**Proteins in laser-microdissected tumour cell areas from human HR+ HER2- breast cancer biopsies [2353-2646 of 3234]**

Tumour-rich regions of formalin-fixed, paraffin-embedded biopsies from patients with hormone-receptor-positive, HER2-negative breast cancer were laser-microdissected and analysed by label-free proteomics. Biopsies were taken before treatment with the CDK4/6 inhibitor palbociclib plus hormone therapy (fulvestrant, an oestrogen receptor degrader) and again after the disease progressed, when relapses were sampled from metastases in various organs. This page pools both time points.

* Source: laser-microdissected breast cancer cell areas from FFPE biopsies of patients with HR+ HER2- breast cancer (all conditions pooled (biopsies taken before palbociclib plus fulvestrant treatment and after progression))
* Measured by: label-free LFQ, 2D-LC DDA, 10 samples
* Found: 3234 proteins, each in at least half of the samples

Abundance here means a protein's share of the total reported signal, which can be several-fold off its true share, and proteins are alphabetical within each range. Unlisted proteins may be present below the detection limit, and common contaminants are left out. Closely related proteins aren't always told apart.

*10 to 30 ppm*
gene	accession	protein
ABCF2	Q9UG63	ATP-binding cassette sub-family F member 2
AHCTF1	Q8WYP5	Protein ELYS
ANKFY1	Q9P2R3	Rabankyrin-5
AOC3	Q16853	Amine oxidase [copper-containing] 3
AP3S1	Q92572	AP-3 complex subunit sigma-1
ASPSCR1	Q9BZE9	Tether containing UBX domain for GLUT4
ATP2A3	Q93084	Sarcoplasmic/endoplasmic reticulum calcium ATPase 3
AUP1	Q9Y679	Lipid droplet-regulating VLDL assembly factor AUP1
BST2	Q10589	Bone marrow stromal antigen 2
C11orf54	Q9H0W9	Ester hydrolase C11orf54
C1R	P00736	Complement C1r subcomponent
C8G	P07360	Complement component C8 gamma chain
CCNK	O75909	Cyclin-K
CEACAM6	P40199	Cell adhesion molecule CEACAM6
CLEC16A	Q2KHT3	Protein CLEC16A
COX20	Q5RI15	Cytochrome c oxidase assembly protein COX20, mitochondrial
CPSF1	Q10570	Cleavage and polyadenylation specificity factor subunit 1
CPSF2	Q9P2I0	Cleavage and polyadenylation specificity factor subunit 2
CREB1/ATF1	P16220	Cyclic AMP-responsive element-binding protein 1
CRTAP	O75718	Cartilage-associated protein
CTHRC1	Q96CG8	Collagen triple helix repeat-containing protein 1
CTPS1	P17812	CTP synthase 1
CTPS2	Q9NRF8	CTP synthase 2
DCAF7	P61962	DDB1- and CUL4-associated factor 7
DCTN4	Q9UJW0	Dynactin subunit 4
DPM3	Q9P2X0	Dolichol-phosphate mannosyltransferase subunit 3
DPY30	Q9C005	Protein dpy-30 homolog
ECHDC1	Q9NTX5	Ethylmalonyl-CoA decarboxylase
EIF2B5	Q13144	Translation initiation factor eIF2B subunit epsilon
EPHX2	P34913	Bifunctional epoxide hydrolase 2
ETFDH	Q16134	Electron transfer flavoprotein-ubiquinone oxidoreductase, mitochondrial
EXOC7	Q9UPT5	Exocyst complex component 7
FBLN5	Q9UBX5	Fibulin-5
FN3KRP	Q9HA64	Ketosamine-3-kinase
GCLC	P48506	Glutamate--cysteine ligase catalytic subunit
GFRA1	P56159	GDNF family receptor alpha-1
GSDMD	P57764	Gasdermin-D
HDGFL3	Q9Y3E1	Hepatoma-derived growth factor-related protein 3
HERC4	Q5GLZ8	Probable E3 ubiquitin-protein ligase HERC4
HMGCL	P35914	Hydroxymethylglutaryl-CoA lyase, mitochondrial
HSPB6	O14558	Heat shock protein beta-6
IDI1	Q13907	Isopentenyl-diphosphate Delta-isomerase 1
ISCA2	Q86U28	Iron-sulfur cluster assembly 2 homolog, mitochondrial
ITIH3	Q06033	Inter-alpha-trypsin inhibitor heavy chain H3
KDM1A	O60341	Lysine-specific histone demethylase 1A
KIF2A	O00139	Kinesin-like protein KIF2A
LPCAT1	Q8NF37	Lysophosphatidylcholine acyltransferase 1
LYPLAL1	Q5VWZ2	Lysophospholipase-like protein 1
MAN1B1	Q9UKM7	Endoplasmic reticulum mannosyl-oligosaccharide 1,2-alpha-mannosidase
MBD2	Q9UBB5	Methyl-CpG-binding domain protein 2
MCAM	P43121	Cell surface glycoprotein MUC18
METAP1	P53582	Methionine aminopeptidase 1
MFN2	O95140	Mitofusin-2
MGP	P08493	Matrix Gla protein
MRPL1	Q9BYD6	Large ribosomal subunit protein uL1m
MTREX	P42285	Exosome RNA helicase MTR4
MYBBP1A	Q9BQG0	Myb-binding protein 1A
NACC1	Q96RE7	Nucleus accumbens-associated protein 1
NDUFB5	O43674	NADH dehydrogenase [ubiquinone] 1 beta subcomplex subunit 5, mitochondrial
NDUFB9	Q9Y6M9	NADH dehydrogenase [ubiquinone] 1 beta subcomplex subunit 9
NDUFS7	O75251	NADH dehydrogenase [ubiquinone] iron-sulfur protein 7, mitochondrial
NELFB	Q8WX92	Negative elongation factor B
NOL3	O60936	Nucleolar protein 3
NUP160	Q12769	Nuclear pore complex protein Nup160
ODR4	Q5SWX8	Protein odr-4 homolog
PCCA	P05165	Propionyl-CoA carboxylase alpha chain, mitochondrial
PDLIM4	P50479	PDZ and LIM domain protein 4
PDPR	Q8NCN5	Pyruvate dehydrogenase phosphatase regulatory subunit, mitochondrial
PHKG2	P15735	Phosphorylase b kinase gamma catalytic chain, liver/testis isoform
PNPLA6	Q8IY17	Patatin-like phospholipase domain-containing protein 6
POLR2A	P24928	DNA-directed RNA polymerase II subunit RPB1
POLR2L	P62875	DNA-directed RNA polymerases I, II, and III subunit RPABC5
PRC1	O43663	Protein regulator of cytokinesis 1
PRCP	P42785	Lysosomal Pro-X carboxypeptidase
PRKAG1	P54619	5'-AMP-activated protein kinase subunit gamma-1
PTCD3	Q96EY7	Small ribosomal subunit protein mS39
PTGFRN	Q9P2B2	Prostaglandin F2 receptor negative regulator
PTRHD1	Q6GMV3	Putative peptidyl-tRNA hydrolase PTRHD1
RAC2	P15153	Ras-related C3 botulinum toxin substrate 2
RANBP3	Q9H6Z4	Ran-binding protein 3
RDH13	Q8NBN7	Retinol dehydrogenase 13
RFC4	P35249	Replication factor C subunit 4
SBNO1	A3KN83	Protein strawberry notch homolog 1
SEC24A	O95486	Protein transport protein Sec24A
SH3KBP1	Q96B97	SH3 domain-containing kinase-binding protein 1
SLAIN2	Q9P270	SLAIN motif-containing protein 2
SMARCD2	Q92925	SWI/SNF-related matrix-associated actin-dependent regulator of chromatin subfamily D member 2
SNTB2	Q13425	Beta-2-syntrophin
SRPRA	P08240	Signal recognition particle receptor subunit alpha
STAG2	Q8N3U4	Cohesin subunit SA-2
TACC1	O75410	Transforming acidic coiled-coil-containing protein 1
TAGLN3	Q9UI15	Transgelin-3
TGFB1I1	O43294	Transforming growth factor beta-1-induced transcript 1 protein
TMEM192	Q8IY95	Transmembrane protein 192
TNPO2	O14787	Transportin-2
TNS1	Q9HBL0	Tensin-1
UBE2O	Q9C0C9	(E3-independent) E2 ubiquitin-conjugating enzyme
UBFD1	O14562	Ubiquitin domain-containing protein UBFD1
UBXN6	Q9BZV1	UBX domain-containing protein 6
VPS45	Q9NRW7	Vacuolar protein sorting-associated protein 45
WDR18	Q9BV38	WD repeat-containing protein 18
WDR45B	Q5MNZ6	WD repeat domain phosphoinositide-interacting protein 3
XPO5	Q9HAV4	Exportin-5
YTHDF3	Q7Z739	YTH domain-containing family protein 3
ZMPSTE24	O75844	CAAX prenyl protease 1 homolog
ZW10	O43264	Centromere/kinetochore protein zw10 homolog

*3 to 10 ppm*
symbol	accession	description
AAAS	Q9NRG9	Aladin
AAGAB	Q6PD74	Alpha- and gamma-adaptin-binding protein p34
ACSS3	Q9H6R3	Acyl-CoA synthetase short-chain family member 3, mitochondrial
ADAM10	O14672	Disintegrin and metalloproteinase domain-containing protein 10
ANPEP	P15144	Aminopeptidase N
AP3M1	Q9Y2T2	AP-3 complex subunit mu-1
ARAF	P10398	Serine/threonine-protein kinase A-Raf
ARFGAP3	Q9NP61	ADP-ribosylation factor GTPase-activating protein 3
ARMC8	Q8IUR7	Armadillo repeat-containing protein 8
ARMCX3	Q9UH62	Armadillo repeat-containing X-linked protein 3
ARRB1	P49407	Beta-arrestin-1
ATAD1	Q8NBU5	Outer mitochondrial transmembrane helix translocase
ATAD2	Q6PL18	ATPase family AAA domain-containing protein 2
ATG3	Q9NT62	Ubiquitin-like-conjugating enzyme ATG3
ATM	Q13315	Serine-protein kinase ATM
ATP9A	O75110	Probable phospholipid-transporting ATPase IIA
ATPAF2	Q8N5M1	ATP synthase mitochondrial F1 complex assembly factor 2
AUH	Q13825	Methylglutaconyl-CoA hydratase, mitochondrial
B2M	P61769	Beta-2-microglobulin
BCCIP	Q9P287	BRCA2 and CDKN1A-interacting protein
BCS1L	Q9Y276	Mitochondrial chaperone BCS1
BRI3BP	Q8WY22	BRI3-binding protein
C8orf82	Q6P1X6	UPF0598 protein C8orf82
CC2D1A	Q6P1N0	Coiled-coil and C2 domain-containing protein 1A
CCDC43	Q96MW1	Coiled-coil domain-containing protein 43
CCDC93	Q567U6	Coiled-coil domain-containing protein 93
CDK3/CDK2	Q00526	Cyclin-dependent kinase 3
CDK5	Q00535	Cyclin-dependent kinase 5
CHCHD6	Q9BRQ6	MICOS complex subunit MIC25
CHDH	Q8NE62	Choline dehydrogenase, mitochondrial
CLASP2	O75122	CLIP-associating protein 2
CLPB	Q9H078	Mitochondrial disaggregase
COG7	P83436	Conserved oligomeric Golgi complex subunit 7
CPSF3	Q9UKF6	Cleavage and polyadenylation specificity factor subunit 3
CRYM	Q14894	Ketimine reductase mu-crystallin
CSNK2A2	P19784	Casein kinase II subunit alpha'
CTSC	P53634	Dipeptidyl peptidase 1
DCLK1	O15075	Serine/threonine-protein kinase DCLK1
DCPS	Q96C86	m7GpppX diphosphatase
DDX41	Q9UJV9	Probable ATP-dependent RNA helicase DDX41
DHRS1	Q96LJ7	Dehydrogenase/reductase SDR family member 1
DHX57	Q6P158	Putative ATP-dependent RNA helicase DHX57
DLG3	Q92796	Disks large homolog 3
DMAP1	Q9NPF5	DNA methyltransferase 1-associated protein 1
DNAAF5	Q86Y56	Dynein axonemal assembly factor 5
DNAJB12	Q9NXW2	DnaJ homolog subfamily B member 12
DNTTIP2	Q5QJE6	Deoxynucleotidyltransferase terminal-interacting protein 2
DOP1B	Q9Y3R5	Protein DOP1B
EIF4EBP1	Q13541	Eukaryotic translation initiation factor 4E-binding protein 1
EMILIN2	Q9BXX0	EMILIN-2
EPB41L1	Q9H4G0	Band 4.1-like protein 1
EPB41L3	Q9Y2J2	Band 4.1-like protein 3
EPS8	Q12929	Epidermal growth factor receptor kinase substrate 8
ERC1	Q8IUD2	ELKS/Rab6-interacting/CAST family member 1
EXOSC2	Q13868	Exosome complex component RRP4
EXOSC7	Q15024	Exosome complex component RRP42
FAHD2A/FAHD2B	Q96GK7	Oxaloacetate tautomerase FAHD2A, mitochondrial
FAM136A	Q96C01	Protein FAM136A
FBXO22	Q8NEZ5	F-box only protein 22
FCSK	Q8N0W3	L-fucose kinase
FN3K	Q9H479	Fructosamine-3-kinase
GALNT1	Q10472	Polypeptide N-acetylgalactosaminyltransferase 1
GHDC	Q8N2G8	GH3 domain-containing protein
GIMAP4	Q9NUV9	GTPase IMAP family member 4
GNL1	P36915	Guanine nucleotide-binding protein-like 1
GPHN	Q9NQX3	Gephyrin
GSTM2	P28161	Glutathione S-transferase Mu 2
GSTT1	P30711	Glutathione S-transferase theta-1
HEXIM1	O94992	Protein HEXIM1
HIP1R	O75146	Huntingtin-interacting protein 1-related protein
HLA-B	P01889	HLA class I histocompatibility antigen, B alpha chain
HYPK	Q9NX55	Huntingtin-interacting protein K
IGLV1-47/IGLV1-44	P01700	Immunoglobulin lambda variable 1-47
ILKAP	Q9H0C8	Integrin-linked kinase-associated serine/threonine phosphatase 2C
IMPACT	Q9P2X3	Protein IMPACT
IRF2BPL	Q9H1B7	Probable E3 ubiquitin-protein ligase IRF2BPL
ISYNA1	Q9NPH2	Inositol-3-phosphate synthase 1
ITGA6	P23229	Integrin alpha-6
KCTD15	Q96SI1	BTB/POZ domain-containing protein KCTD15
KIAA1217	Q5T5P2	Sickle tail protein homolog
LACTB2	Q53H82	Endoribonuclease LACTB2
LARS2	Q15031	Leucine--tRNA ligase, mitochondrial
LGALS9/LGALS9C/LGALS9B	O00182	Galectin-9
MACROD1	Q9BQ69	ADP-ribose glycohydrolase MACROD1
MAGT1	Q9H0U3	Dolichyl-diphosphooligosaccharide--protein glycosyltransferase subunit MAGT1
MAP7	Q14244	Ensconsin
MFF	Q9GZY8	Mitochondrial fission factor
MNDA	P41218	Myeloid cell nuclear differentiation antigen
MPRIP	Q6WCQ1	Myosin phosphatase Rho-interacting protein
MRPL41	Q8IXM3	Large ribosomal subunit protein mL41
MRPL46	Q9H2W6	Large ribosomal subunit protein mL46
MRPS31	Q92665	Small ribosomal subunit protein mS31
MRPS6	P82932	Small ribosomal subunit protein bS6m
MRPS9	P82933	Small ribosomal subunit protein uS9m
MTX2	O75431	Metaxin-2
MYO5A	Q9Y4I1	Unconventional myosin-Va
NAE1	Q13564	NEDD8-activating enzyme E1 regulatory subunit
NARS2	Q96I59	Asparaginyl-tRNA synthetase
NDUFAF2	Q8N183	NADH dehydrogenase [ubiquinone] 1 alpha subcomplex assembly factor 2
NDUFC2/NDUFC2-KCTD14	O95298	NADH dehydrogenase [ubiquinone] 1 subunit C2
NELFCD	Q8IXH7	Negative elongation factor C/D
NHLRC2	Q8NBF2	NHL repeat-containing protein 2
NIFK	Q9BYG3	MKI67 FHA domain-interacting nucleolar phosphoprotein
NOC2L	Q9Y3T9	Nucleolar complex protein 2 homolog
NOL6	Q9H6R4	Nucleolar protein 6
NOL9	Q5SY16	Polynucleotide 5'-hydroxyl-kinase NOL9
NOP16	Q9Y3C1	Nucleolar protein 16
NUDT4	Q9NZJ9	Diphosphoinositol polyphosphate phosphohydrolase 2
NUP88	Q99567	Nuclear pore complex protein Nup88
NXF1	Q9UBU9	Nuclear RNA export factor 1
OAS1	P00973	2'-5'-oligoadenylate synthase 1
OS9	Q13438	Protein OS-9
OSGEP	Q9NPF4	tRNA N6-adenosine threonylcarbamoyltransferase
PACS1	Q6VY07	Phosphofurin acidic cluster sorting protein 1
PAF1	Q8N7H5	RNA polymerase II-associated factor 1 homolog
PAPSS1	O43252	Bifunctional 3'-phosphoadenosine 5'-phosphosulfate synthase 1
PATL1	Q86TB9	Protein PAT1 homolog 1
PES1	O00541	Pescadillo homolog
PEX11B	O96011	Peroxisomal membrane protein 11B
PHF6	Q8IWS0	PHD finger protein 6
PIGT	Q969N2	GPI-anchor transamidase component PIGT
PIK3CB	P42338	Phosphatidylinositol 4,5-bisphosphate 3-kinase catalytic subunit beta isoform
PKP1	Q13835	Plakophilin-1
PKP2	Q99959	Plakophilin-2
PLS1	Q14651	Plastin-1
PNKP	Q96T60	Bifunctional polynucleotide phosphatase/kinase
POLR1G	O15446	DNA-directed RNA polymerase I subunit RPA34
PPIC	P45877	Peptidyl-prolyl cis-trans isomerase C
PPIF	P30405	Peptidyl-prolyl cis-trans isomerase F, mitochondrial
PPM1B	O75688	Protein phosphatase 1B
PRSS8	Q16651	Prostasin
PSMB9	P28065	Proteasome subunit beta type-9
PSME3IP1	Q9GZU8	PSME3-interacting protein
PTGIS	Q16647	Prostacyclin synthase
QNG1	Q5T6V5	Queuosine 5'-phosphate N-glycosylase/hydrolase
RAB23	Q9ULC3	Ras-related protein Rab-23
RAB8B	Q92930	Ras-related protein Rab-8B
RBM12B	Q8IXT5	RNA-binding protein 12B
RER1	O15258	Protein RER1
RGS10	O43665	Regulator of G-protein signaling 10
RHOT1	Q8IXI2	Mitochondrial Rho GTPase 1
RING1/RNF2	Q06587	E3 ubiquitin-protein ligase RING1
RIPK1	Q13546	Receptor-interacting serine/threonine-protein kinase 1
RPF2	Q9H7B2	Ribosome production factor 2 homolog
RPRD2	Q5VT52	Regulation of nuclear pre-mRNA domain-containing protein 2
RUFY1	Q96T51	RUN and FYVE domain-containing protein 1
SAFB2	Q14151	Scaffold attachment factor B2
SAP30BP	Q9UHR5	SAP30-binding protein
SCD	O00767	Stearoyl-CoA desaturase
SERPINA4	P29622	Kallistatin
SERPIND1	P05546	Heparin cofactor 2
SLC1A4	P43007	Neutral amino acid transporter A
SNAP29	O95721	Synaptosomal-associated protein 29
SORBS3	O60504	Vinexin
SSH3	Q8TE77	Protein phosphatase Slingshot homolog 3
STAM	Q92783	Signal transducing adapter molecule 1
STAMBP	O95630	STAM-binding protein
STRN4	Q9NRL3	Striatin-4
STX5	Q13190	Syntaxin-5
SULT1A1/SULT1A2	P50225	Sulfotransferase 1A1
SUSD2	Q9UGT4	Sushi domain-containing protein 2
TAP1	Q03518	Antigen peptide transporter 1
TBC1D17	Q9HA65	TBC1 domain family member 17
TBC1D23	Q9NUY8	TBC1 domain family member 23
TBC1D9	Q6ZT07	TBC1 domain family member 9
TBCE	Q15813	Tubulin-specific chaperone E
TLE3/TLE2/TLE1/…	Q04726	Transducin-like enhancer protein 3
TRADD	Q15628	Tumor necrosis factor receptor type 1-associated DEATH domain protein
TRAPPC4	Q9Y296	Trafficking protein particle complex subunit 4
TRIM3	O75382	Tripartite motif-containing protein 3
TRPS1	Q9UHF7	Zinc finger transcription factor Trps1
TSG101	Q99816	Tumor susceptibility gene 101 protein
TTC19	Q6DKK2	Tetratricopeptide repeat protein 19, mitochondrial
TUBB4A	P04350	Tubulin beta-4A chain
TXNDC12	O95881	Thioredoxin domain-containing protein 12
UBA7	P41226	Ubiquitin-like modifier-activating enzyme 7
UBE3A	Q05086	Ubiquitin-protein ligase E3A
UHRF1	Q96T88	E3 ubiquitin-protein ligase UHRF1
UQCC1	Q9NVA1	Ubiquinol-cytochrome c reductase complex assembly factor 1
VPS11	Q9H270	Vacuolar protein sorting-associated protein 11 homolog
VPS16	Q9H269	Vacuolar protein sorting-associated protein 16 homolog
WASL	O00401	Actin nucleation-promoting factor WASL
WDR26	Q9H7D7	WD repeat-containing protein 26
WDR44	Q5JSH3	WD repeat-containing protein 44
WDR5	P61964	WD repeat-containing protein 5
WWP1	Q9H0M0	NEDD4-like E3 ubiquitin-protein ligase WWP1
XRCC1	P18887	DNA repair protein XRCC1
YIPF3	Q9GZM5	Protein YIPF3